## Docking protein 4 (Dok4) in Mus musculus

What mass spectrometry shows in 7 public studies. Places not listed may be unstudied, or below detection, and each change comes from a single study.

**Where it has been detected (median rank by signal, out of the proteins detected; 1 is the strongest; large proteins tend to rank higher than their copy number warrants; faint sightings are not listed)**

dorsal root ganglion — #4600 of 8800 (2 studies, 4500 to 4800)
cortical neurons — #4800 of 7700 (2 studies, 4500 to 5200)
primary neurons — #5800 of 9200 (1 study)

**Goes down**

wild-type C. rodentium-attached cells (6 dpi) vs uninfected, in EpCAM+ colonic epithelial cells sorted from distal colon of C57BL/6 mice: 1.7x (n=3)
CRM12 C. rodentium-attached cells (6 dpi) vs uninfected, in EpCAM+ colonic epithelial cells sorted from distal colon of C57BL/6 mice: 1.6x (n=3)

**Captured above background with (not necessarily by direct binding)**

APEX2-CDK3 proximity labeling vs control AAV, in biotin-phenol proximity-labeled streptavidin pull-downs from AAV-infected primary mouse cortical neurons: 3.9x (n=3)
Advillin-Cre TurboID vs Cre-negative control, both given biotin water, in streptavidin pull-downs from L3-L5 dorsal root ganglia of adult mice fed biotin water: quantified only in TurboID neurons (n=8)
PSD95 intrabody-TurboID vs control TurboID, wild-type mice, 1 month, in biotinylated proteins captured from hippocampal CA1 pyramidal neurons of mice: 4x (n=4)
PSD95 intrabody-TurboID vs control TurboID, AppNL-G-F mice, 1 month, in biotinylated proteins captured from hippocampal CA1 pyramidal neurons of mice: 2.8x (n=4)
PSD95 intrabody-TurboID vs control TurboID, AppNL-G-F mice, 6 months, in biotinylated proteins captured from hippocampal CA1 pyramidal neurons of mice: 2.5x (n=4)
PSD95-TurboID in stratum oriens vs control TurboID, in biotinylated proteins captured from hippocampal CA1 of mice: 3x (n=4); this study has 2 more such comparisons